## ABHD14B, Abhydrolase domain containing 14B, Equus caballus

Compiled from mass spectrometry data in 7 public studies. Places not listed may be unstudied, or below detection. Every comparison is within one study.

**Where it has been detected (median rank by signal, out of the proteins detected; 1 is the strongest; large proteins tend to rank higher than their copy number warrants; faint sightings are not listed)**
• endometrium  #40 of 2000 (1 study)
• articular cartilage  #290 of 3000 (1 study)
• superficial digital flexor tendon  #440 of 4600 (1 study)
• deep digital flexor tendon  #430 of 3900 (1 study)
• common digital extensor tendon  #460 of 3800 (1 study)
• left atrium  #1200 of 3100 (3 studies, 1100 to 2000)
• right atrium  #1600 of 3900 (2 studies, 1100 to 2000)
• left ventricle  #1700 of 3600 (2 studies, 1200 to 2200)
• right ventricle  #2100 of 4600 (1 study)
• myofibroblasts  #1900 of 3200 (1 study)